Bacillus subtilis fruK (1-phosphofructokinase)

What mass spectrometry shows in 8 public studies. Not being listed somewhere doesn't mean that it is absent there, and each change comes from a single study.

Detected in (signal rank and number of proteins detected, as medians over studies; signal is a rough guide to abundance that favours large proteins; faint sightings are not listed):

  spores and germinating cells	#390 of 1500 (1 study)
  spores	#540 of 1300 (1 study)
  cultured cells	#620 of 1700 (5 studies, 450 to 1000)
  pellicle biofilm	#1400 of 2500 (1 study)

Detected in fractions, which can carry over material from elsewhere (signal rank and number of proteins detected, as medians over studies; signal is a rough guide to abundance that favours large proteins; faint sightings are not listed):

  cultured cells, soluble fraction	#260 of 1700 (1 study)

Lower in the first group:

  3% ethanol (60 min) vs untreated, in stressosome deletion strain — Bacillus subtilis PY79 cells with clean deletion of rsbRA-rsbS and all other stressosome components — 1.8x (n=3)
  60 min at 54 °C vs before heat shock, wild type — Bacillus subtilis cultures grown in LB medium at 37 °C — 2x (n=3)
  20 h vs 8 h of biofilm growth — pellicle biofilm of Bacillus subtilis NCIB 3610 — 1.7x (n=3)
  32 h vs 8 h of biofilm growth — pellicle biofilm of Bacillus subtilis NCIB 3610 — 1.5x (n=3)